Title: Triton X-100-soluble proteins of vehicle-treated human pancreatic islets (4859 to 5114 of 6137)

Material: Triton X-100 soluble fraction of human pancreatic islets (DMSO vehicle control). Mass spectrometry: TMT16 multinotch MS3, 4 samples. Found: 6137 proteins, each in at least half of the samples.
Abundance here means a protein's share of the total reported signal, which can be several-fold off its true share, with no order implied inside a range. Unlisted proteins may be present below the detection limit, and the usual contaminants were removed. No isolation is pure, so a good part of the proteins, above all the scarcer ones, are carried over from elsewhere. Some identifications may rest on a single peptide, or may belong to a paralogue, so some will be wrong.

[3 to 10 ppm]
symbol	protein_id	description	known_location
AAGAB	Q6PD74	Alpha- and gamma-adaptin-binding protein p34	cytoplasm and cytosol
ABCD4	O14678	Lysosomal cobalamin transporter ABCD4	endoplasmic reticulum and lysosome
ACOX3	O15254	Peroxisomal acyl-coenzyme A oxidase 3	peroxisome
ADAM17	P78536	Disintegrin and metalloproteinase domain-containing protein 17	cell membrane
AFG2A	Q8NB90	ATPase family gene 2 protein homolog A	cytoplasm and mitochondrion
AFG2B	Q9BVQ7	ATPase family gene 2 protein homolog B	cytoplasm and cytoskeleton
AGFG2	O95081	Arf-GAP domain and FG repeat-containing protein 2	
AIG1	Q9NVV5	Androgen-induced gene 1 protein	cell membrane
AMZ2	Q86W34	Archaemetzincin-2	
ANAPC7	Q9UJX3	Anaphase-promoting complex subunit 7	cytoplasm and cytoskeleton
ANKRD54	Q6NXT1	Ankyrin repeat domain-containing protein 54	nucleus and cytoplasm
ANKS1A	Q92625	Ankyrin repeat and SAM domain-containing protein 1A	cytoplasm and cell projection
ANO8	Q9HCE9	Anoctamin-8	cell membrane
APTX	Q7Z2E3	Aprataxin	nucleus and nucleoplasm
AQP1	P29972	Aquaporin-1	cell membrane
ARHGAP23	Q9P227	Rho GTPase-activating protein 23	
ARHGEF17	Q96PE2	Rho guanine nucleotide exchange factor 17	
ATP11B	Q9Y2G3	Phospholipid-transporting ATPase IF	recycling endosome membrane and early endosome
BBS4	Q96RK4	BBSome complex member BBS4	cytoplasm and cytoskeleton
BLOC1S5	Q8TDH9	Biogenesis of lysosome-related organelles complex 1 subunit 5	
BMERB1	Q96MC5	bMERB domain-containing protein 1	
BRD2	P25440	Bromodomain-containing protein 2	nucleus and chromosome
BRSK2	Q8IWQ3	Serine/threonine-protein kinase BRSK2	cytoplasm and cytoskeleton
BSN	Q9UPA5	Protein bassoon	cytoplasm and presynaptic active zone
CASD1	Q96PB1	N-acetylneuraminate (7)9-O-acetyltransferase	Golgi
CCDC32	Q9BV29	Coiled-coil domain-containing protein 32	membrane and coated pit
CCDC51	Q96ER9	Mitochondrial potassium channel	mitochondrion
CCDC88A	Q3V6T2	Girdin	cell membrane and cytoplasm
CDC37L1	Q7L3B6	Hsp90 co-chaperone Cdc37-like 1	cytoplasm
CDC40	O60508	Pre-mRNA-processing factor 17	nucleus
CDK12	Q9NYV4	Cyclin-dependent kinase 12	nucleus
CDKN1C	P49918	Cyclin-dependent kinase inhibitor 1C	nucleus
CEP41	Q9BYV8	Centrosomal protein of 41 kDa	cytoplasm and cytoskeleton
CEP76	Q8TAP6	Centrosomal protein of 76 kDa	cytoplasm and cytoskeleton
CHCHD4	Q8N4Q1	Mitochondrial intermembrane space import and assembly protein 40	mitochondrion
CHCHD7	Q9BUK0	Coiled-coil-helix-coiled-coil-helix domain-containing protein 7	mitochondrion
CHD8	Q9HCK8	Chromodomain-helicase-DNA-binding protein 8	nucleus
CHST9	Q7L1S5	Carbohydrate sulfotransferase 9	Golgi and secreted
CKMT2	P17540	Creatine kinase S-type, mitochondrial	mitochondrion
CLEC16A	Q2KHT3	Protein CLEC16A	endosome membrane and lysosome
CLEC3B	P05452	Tetranectin	secreted
CNOT4	O95628	CCR4-NOT transcription complex subunit 4	cytoplasm and nucleus
COL4A2	P08572	Collagen alpha-2(IV) chain	secreted and extracellular space
COX7A1	P24310	Cytochrome c oxidase subunit 7A1, mitochondrial	mitochondrion
CPSF1	Q10570	Cleavage and polyadenylation specificity factor subunit 1	nucleus and nucleoplasm
CRLF3	Q8IUI8	Cytokine receptor-like factor 3	cytoplasm
CTH	P32929	Cystathionine gamma-lyase	cytoplasm
DAGLB	Q8NCG7	Diacylglycerol lipase-beta	cell membrane
DCLK2	Q8N568	Serine/threonine-protein kinase DCLK2	cytoplasm and cytoskeleton
DDA1	Q9BW61	DET1- and DDB1-associated protein 1	
DENND4A	Q7Z401	C-myc promoter-binding protein	nucleus
DESI1	Q6ICB0	Desumoylating isopeptidase 1	cytoplasm and nucleus
DGKA	P23743	Diacylglycerol kinase alpha	cytoplasm and cytosol
DLK1	P80370	Protein delta homolog 1	membrane and cytoplasm
DMAP1	Q9NPF5	DNA methyltransferase 1-associated protein 1	nucleus and cytoplasm
DNAJC2	Q99543	DnaJ homolog subfamily C member 2	nucleus and cytoplasm
DNHD1	Q96M86	Dynein heavy chain domain-containing protein 1	cell projection and cilium
DNLZ	Q5SXM8	DNL-type zinc finger protein	mitochondrion
DNM3	Q9UQ16	Dynamin-3	cytoplasm and cytoskeleton
DUS3L	Q96G46	tRNA-dihydrouridine(47) synthase [NAD(P)(+)]-like	
DUSP12	Q9UNI6	Dual specificity protein phosphatase 12	nucleus and cytoplasm
EAPP	Q56P03	E2F-associated phosphoprotein	cytoplasm and nucleus
EEIG1	Q5T9C2	Early estrogen-induced gene 1 protein	nucleus and cytoplasm
ENTPD4	Q9Y227	Ectonucleoside triphosphate diphosphohydrolase 4	cytoplasmic vesicle and autophagosome membrane
EP300	Q09472	Histone acetyltransferase p300	cytoplasm and nucleus
ERBIN	Q96RT1	Erbin	cell junction and hemidesmosome
EXOSC10	Q01780	Exosome complex component 10	cytoplasm and nucleus
EXOSC2	Q13868	Exosome complex component RRP4	cytoplasm and nucleus
FAM234B	A2RU67	Protein FAM234B	membrane and Golgi
FASTKD2	Q9NYY8	FAST kinase domain-containing protein 2, mitochondrial	mitochondrion
FBLL1	A6NHQ2	RNA 2'-O-methyltransferase FBLL1	nucleus and nucleolus
FBXL8	Q96CD0	F-box/LRR-repeat protein 8	
FCHO2	Q0JRZ9	F-BAR domain only protein 2	membrane and clathrin-coated pit
FIG4	Q92562	Polyphosphoinositide phosphatase	endosome membrane
FILIP1L	Q4L180	Filamin A-interacting protein 1-like	cytoplasm and membrane
FNBP1	Q96RU3	Formin-binding protein 1	cytoplasm and cytoskeleton
FOCAD	Q5VW36	Focadhesin	cell junction and focal adhesion
FUT8	Q9BYC5	Alpha-(1,6)-fucosyltransferase	Golgi
GFOD2	Q3B7J2	Glucose-fructose oxidoreductase domain-containing protein 2	secreted and extracellular space
GIGYF1	O75420	GRB10-interacting GYF protein 1	
GKAP1	Q5VSY0	G kinase-anchoring protein 1	Golgi
GNL3	Q9BVP2	Guanine nucleotide-binding protein-like 3	nucleus and nucleolus
GORASP1	Q9BQQ3	Golgi reassembly-stacking protein 1	Golgi and endoplasmic reticulum
GPN1	Q9HCN4	GPN-loop GTPase 1	cytoplasm and nucleus
GPS2	Q13227	G protein pathway suppressor 2	nucleus and mitochondrion
GRB10	Q13322	Growth factor receptor-bound protein 10	cytoplasm
GTF3C5	Q9Y5Q8	General transcription factor 3C polypeptide 5	nucleus
GTPBP10	A4D1E9	GTP-binding protein 10	nucleus and nucleolus
HBD	P02042	Hemoglobin subunit delta	
HEATR5A	Q86XA9	HEAT repeat-containing protein 5A	
HERC1	Q15751	Probable E3 ubiquitin-protein ligase HERC1	membrane and cytoplasm
HMGCS2	P54868	Hydroxymethylglutaryl-CoA synthase, mitochondrial	mitochondrion
HPS3	Q969F9	BLOC-2 complex member HPS3	cytoplasm and cytosol
HS6ST1	O60243	Heparan-sulfate 6-O-sulfotransferase 1	membrane
HSD17B13	Q7Z5P4	17-beta-hydroxysteroid dehydrogenase 13	lipid droplet and endoplasmic reticulum
ICA1L	Q8NDH6	Islet cell autoantigen 1-like protein	
IFT25	Q9Y547	Intraflagellar transport protein 25 homolog	cell projection and cilium
IGFBPL1	Q8WX77	Insulin-like growth factor-binding protein-like 1	secreted
INTS12	Q96CB8	Integrator complex subunit 12	nucleus
IP6K1	Q92551	Inositol hexakisphosphate kinase 1	cytoplasm and nucleus
IPO8	O15397	Importin-8	cytoplasm and nucleus
IQSEC1	Q6DN90	IQ motif and SEC7 domain-containing protein 1	cytoplasm and nucleus
IRAK4	Q9NWZ3	Interleukin-1 receptor-associated kinase 4	cytoplasm
IRF9	Q00978	Interferon regulatory factor 9	cytoplasm and nucleus
ITGB6	P18564	Integrin beta-6	cell membrane and cell junction
KATNB1	Q9BVA0	Katanin p80 WD40 repeat-containing subunit B1	cytoplasm and cytoskeleton
KBTBD7	Q8WVZ9	Kelch repeat and BTB domain-containing protein 7	cytoplasm and nucleus
KIAA0319L	Q8IZA0	Dyslexia-associated protein KIAA0319-like protein	cytoplasmic granule membrane and Golgi
KLC3	Q6P597	Kinesin light chain 3	cytoplasm and cytoskeleton
KPNA2	P52292	Importin subunit alpha-1	cytoplasm and nucleus
KTI12	Q96EK9	Protein KTI12 homolog	
LIAT1	Q6ZQX7	Protein LIAT1	nucleus and nucleolus
LRCH4	O75427	Leucine-rich repeat and calponin homology domain-containing protein 4	cell membrane
LRRC20	Q8TCA0	Leucine-rich repeat-containing protein 20	
MANBAL	Q9NQG1	Protein MANBAL	membrane
MARS2	Q96GW9	Methionine--tRNA ligase, mitochondrial	mitochondrion
MCOLN1	Q9GZU1	Mucolipin-1	late endosome membrane and lysosome
MEAF6	Q9HAF1	Chromatin modification-related protein MEAF6	nucleus and nucleolus
MED15	Q96RN5	Mediator of RNA polymerase II transcription subunit 15	cytoplasm and nucleus
MEPCE	Q7L2J0	7SK snRNA methylphosphate capping enzyme	nucleus
MFF	Q9GZY8	Mitochondrial fission factor	mitochondrion and peroxisome
MGAT2	Q10469	Alpha-1,6-mannosyl-glycoprotein 2-beta-N-acetylglucosaminyltransferase	Golgi
MICU3	Q86XE3	Calcium uptake protein 3, mitochondrial	mitochondrion
MID1	O15344	E3 ubiquitin-protein ligase Midline-1	cytoplasm and cytoskeleton
MIEF1	Q9NQG6	Mitochondrial dynamics protein MIEF1	mitochondrion
MLH1	P40692	DNA mismatch repair protein Mlh1	nucleus and chromosome
MLLT1	Q03111	Protein ENL	nucleus
MNX1	P50219	Motor neuron and pancreas homeobox protein 1	nucleus
MPZL1	O95297	Myelin protein zero-like protein 1	membrane
MROH9	Q5TGP6	Maestro heat-like repeat-containing protein family member 9	
MRTO4	Q9UKD2	mRNA turnover protein 4 homolog	nucleus and nucleolus
MTHFR	P42898	Methylenetetrahydrofolate reductase (NADPH)	
MTM1	Q13496	Myotubularin	cytoplasm and cell membrane
MYL6B	P14649	Myosin light chain 6B	
NCKIPSD	Q9NZQ3	NCK-interacting protein with SH3 domain	nucleus
NDRG2	Q9UN36	Protein NDRG2	cytoplasm and perinuclear region
NIPAL2	Q9H841	NIPA-like protein 2	membrane
NOVA1	P51513	RNA-binding protein Nova-1	nucleus
NPM2	Q86SE8	Nucleoplasmin-2	nucleus
NUDT1	P36639	Oxidized purine nucleoside triphosphate hydrolase	cytoplasm and cytosol
NUP188	Q5SRE5	Nucleoporin NUP188	nucleus and nuclear pore complex
OGFOD3	Q6PK18	2-oxoglutarate and iron-dependent oxygenase domain-containing protein 3	membrane
OSTM1	Q86WC4	Osteopetrosis-associated transmembrane protein 1	lysosome
OTULIN	Q96BN8	Ubiquitin thioesterase otulin	cytoplasm
PAK1IP1	Q9NWT1	p21-activated protein kinase-interacting protein 1	nucleus and nucleolus
PATL1	Q86TB9	Protein PAT1 homolog 1	cytoplasm and p-body
PBX1	P40424	Pre-B-cell leukemia transcription factor 1	nucleus
PCOLCE	Q15113	Procollagen C-endopeptidase enhancer 1	secreted
PCTP	Q9UKL6	Phosphatidylcholine transfer protein	cytoplasm
PEX5	P50542	Peroxisomal targeting signal 1 receptor	cytoplasm and cytosol
PFKFB4	Q16877	6-phosphofructo-2-kinase/fructose-2,6-bisphosphatase 4	
PHF8	Q9UPP1	Histone lysine demethylase PHF8	nucleus and nucleolus
PHLDB1	Q86UU1	Pleckstrin homology-like domain family B member 1	
PLEKHA5	Q9HAU0	Pleckstrin homology domain-containing family A member 5	cytoplasm
PLG	P00747	Plasminogen	secreted
PLXNA2	O75051	Plexin-A2	cell membrane
PNN	Q9H307	Pinin	nucleus and cell junction
POLG2	Q9UHN1	DNA polymerase subunit gamma-2	mitochondrion
POLR2J	P52435	DNA-directed RNA polymerase II subunit RPB11-a	nucleus
POMGNT1	Q8WZA1	Protein O-linked-mannose beta-1,2-N-acetylglucosaminyltransferase 1	Golgi
POP1	Q99575	Ribonucleases P/MRP protein subunit POP1	nucleus and nucleolus
POP7	O75817	Ribonuclease P protein subunit p20	nucleus and nucleolus
PPIE	Q9UNP9	Peptidyl-prolyl cis-trans isomerase E	nucleus
PPP1R11	O60927	E3 ubiquitin-protein ligase PPP1R11	
PPP1R13L	Q8WUF5	RelA-associated inhibitor	cytoplasm and nucleus
PPP1R9B	Q96SB3	Neurabin-2	cytoplasm and cytoskeleton
PRKAB2	O43741	5'-AMP-activated protein kinase subunit beta-2	
PRMT6	Q96LA8	Protein arginine N-methyltransferase 6	nucleus
PRMT9	Q6P2P2	Protein arginine N-methyltransferase 9	cytoplasm
PRORP	O15091	Mitochondrial ribonuclease P catalytic subunit	mitochondrion
PSMG4	Q5JS54	Proteasome assembly chaperone 4	
PTDSS2	Q9BVG9	Phosphatidylserine synthase 2	endoplasmic reticulum
PTPN9	P43378	Tyrosine-protein phosphatase non-receptor type 9	cytoplasm
PYROXD1	Q8WU10	Pyridine nucleotide-disulfide oxidoreductase domain-containing protein 1	nucleus and cytoplasm
RAB43	Q86YS6	Ras-related protein Rab-43	cytoplasmic vesicle and phagosome
RAB9B	Q9NP90	Ras-related protein Rab-9B	cell membrane and cytoplasmic vesicle
RANBP9	Q96S59	Ran-binding protein 9	cytoplasm and nucleus
RC3H1	Q5TC82	Roquin-1	cytoplasm and p-body
RCOR3	Q9P2K3	REST corepressor 3	nucleus
REEP1	Q9H902	Receptor expression-enhancing protein 1	membrane and mitochondrion
REPS2	Q8NFH8	RalBP1-associated Eps domain-containing protein 2	cytoplasm
RFT1	Q96AA3	Man(5)GlcNAc(2)-PP-dolichol translocation protein RFT1	endoplasmic reticulum
RNLS	Q5VYX0	Renalase	secreted
RNPS1	Q15287	RNA-binding protein with serine-rich domain 1	nucleus and cytoplasm
RRAS2	P62070	Ras-related protein R-Ras2	cell membrane and Golgi
RSRC1	Q96IZ7	Serine/Arginine-related protein 53	nucleus and cytoplasm
RTBDN	Q9BSG5	Retbindin	secreted and extracellular space
RUNDC3A	Q59EK9	RUN domain-containing protein 3A	
S100A8	P05109	Protein S100-A8	secreted and cytoplasm
SAMD11	Q96NU1	Sterile alpha motif domain-containing protein 11	nucleus
SBNO1	A3KN83	Protein strawberry notch homolog 1	nucleus
SCAI	Q8N9R8	Protein SCAI	membrane and nucleus
SERINC3	Q13530	Serine incorporator 3	cell membrane and Golgi
SGSM2	O43147	Small G protein signaling modulator 2	cytoplasm and melanosome
SLC12A9	Q9BXP2	Solute carrier family 12 member 9	cell membrane and lysosome
SLC18B1	Q6NT16	MFS-type transporter SLC18B1	cytoplasmic vesicle and secretory vesicle membrane
SLC27A2	O14975	Long-chain fatty acid transport protein 2	endoplasmic reticulum and peroxisome
SLC30A5	Q8TAD4	Proton-coupled zinc antiporter SLC30A5	Golgi and cytoplasmic vesicle
SLC30A6	Q6NXT4	Zinc transporter 6	Golgi
SLC44A1	Q8WWI5	Choline transporter-like protein 1	cell membrane and mitochondrion
SLC7A14	Q8TBB6	Solute carrier family 7 member 14	lysosome
SNTB1	Q13884	Beta-1-syntrophin	cell membrane and sarcolemma
SNX29	Q8TEQ0	Sorting nexin-29	
SON	P18583	Protein SON	nucleus
SOWAHC	Q53LP3	Ankyrin repeat domain-containing protein SOWAHC	
SSTR2	P30874	Somatostatin receptor type 2	cell membrane and cytoplasm
STAG1	Q8WVM7	Cohesin subunit SA-1	nucleus and chromosome
STK38	Q15208	Serine/threonine-protein kinase 38	nucleus and cytoplasm
SYT1	P21579	Synaptotagmin-1	cytoplasmic vesicle and secretory vesicle membrane
TAF2	Q6P1X5	Transcription initiation factor TFIID subunit 2	nucleus
TAMM41	Q96BW9	Phosphatidate cytidylyltransferase, mitochondrial	mitochondrion
TBCEL	Q5QJ74	Tubulin-specific chaperone cofactor E-like protein	cytoplasm and cytoskeleton
TDP1	Q9NUW8	Tyrosyl-DNA phosphodiesterase 1	nucleus and cytoplasm
TENT5A	Q96IP4	Terminal nucleotidyltransferase 5A	cytoplasm
TFIP11	Q9UBB9	Tuftelin-interacting protein 11	cytoplasm and nucleus
THBD	P07204	Thrombomodulin	membrane
THBS2	P35442	Thrombospondin-2	
THOC2	Q8NI27	THO complex subunit 2	nucleus and cytoplasm
TIMM21	Q9BVV7	Mitochondrial import inner membrane translocase subunit Tim21	mitochondrion
TJAP1	Q5JTD0	Tight junction-associated protein 1	Golgi and cell junction
TMEM222	Q9H0R3	Transmembrane protein 222	membrane and cell projection
TMEM9B	Q9NQ34	Transmembrane protein 9B	lysosome and early endosome membrane
TOR3A	Q9H497	Torsin-3A	cytoplasm and endoplasmic reticulum
TP53BP2	Q13625	Apoptosis-stimulating of p53 protein 2	cytoplasm and perinuclear region
TPM2	P07951	Tropomyosin beta chain	cytoplasm and cytoskeleton
TRAFD1	O14545	TRAF-type zinc finger domain-containing protein 1	
TRAPPC2	P0DI81	Trafficking protein particle complex subunit 2	cytoplasm and perinuclear region
TRIOBP	Q9H2D6	TRIO and F-actin-binding protein	nucleus and cytoplasm
TRNAU1AP	Q9NX07	tRNA selenocysteine 1-associated protein 1	nucleus and cytoplasm
TRRAP	Q9Y4A5	Transformation/transcription domain-associated protein	nucleus
TSPAN15	O95858	Tetraspanin-15	cell membrane and late endosome membrane
TSPYL4	Q9UJ04	Testis-specific Y-encoded-like protein 4	
TSR1	Q2NL82	Pre-rRNA-processing protein TSR1 homolog	nucleus and nucleolus
UBE2B	P63146	Ubiquitin-conjugating enzyme E2 B	cell membrane and nucleus
UBE2E2	Q96LR5	Ubiquitin-conjugating enzyme E2 E2	
UBE2G2	P60604	Ubiquitin-conjugating enzyme E2 G2	endoplasmic reticulum and lipid droplet
UBR2	Q8IWV8	E3 ubiquitin-protein ligase UBR2	nucleus and chromosome
UPF3B	Q9BZI7	Regulator of nonsense transcripts 3B	nucleus and cytoplasm
URM1	Q9BTM9	Ubiquitin-related modifier 1	cytoplasm
USP25	Q9UHP3	Ubiquitin carboxyl-terminal hydrolase 25	cytoplasm and nucleus
UXT	Q9UBK9	Protein UXT	cytoplasm and nucleus
VPS37C	A5D8V6	Vacuolar protein sorting-associated protein 37C	late endosome membrane
VSTM2L	Q96N03	V-set and transmembrane domain-containing protein 2-like protein	
WASF1	Q92558	Actin-binding protein WASF1	cytoplasm and cytoskeleton
WDSUB1	Q8N9V3	WD repeat, SAM and U-box domain-containing protein 1	
WNK2	Q9Y3S1	Serine/threonine-protein kinase WNK2	cytoplasm and cell membrane
YAP1	P46937	Transcriptional coactivator YAP1	cytoplasm and nucleus
YJU2	Q9BW85	Splicing factor YJU2	nucleus
ZC3H7B	Q9UGR2	Zinc finger CCCH domain-containing protein 7B	nucleus
ZCCHC8	Q6NZY4	Zinc finger CCHC domain-containing protein 8	nucleus and nucleoplasm
ZFP91	Q96JP5	E3 ubiquitin-protein ligase ZFP91	nucleus
ZFYVE27	Q5T4F4	Protrudin	recycling endosome membrane and endoplasmic reticulum
ZFYVE9	O95405	Zinc finger FYVE domain-containing protein 9	cytoplasm and early endosome membrane
ZMYM3	Q14202	Zinc finger MYM-type protein 3	nucleus
ZNF622	Q969S3	Cytoplasmic 60S subunit biogenesis factor ZNF622	cytoplasm and nucleus
ZNG1F	Q4V339	Zinc-regulated GTPase metalloprotein activator 1F	nucleus